== gfpt2 – glutamine--fructose-6-phosphate transaminase (isomerizing) in Danio rerio ==

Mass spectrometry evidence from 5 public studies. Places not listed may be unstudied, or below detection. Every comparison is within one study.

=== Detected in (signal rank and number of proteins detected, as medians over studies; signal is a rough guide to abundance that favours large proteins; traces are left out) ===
• gastrointestinal tract | #600 of 1700 (1 study)
• larval trunk | #1600 of 5700 (1 study)
• embryo | #2000 of 7700 (1 study)
• sperm | #2200 of 4700 (1 study)
• larva | #3300 of 6000 (1 study)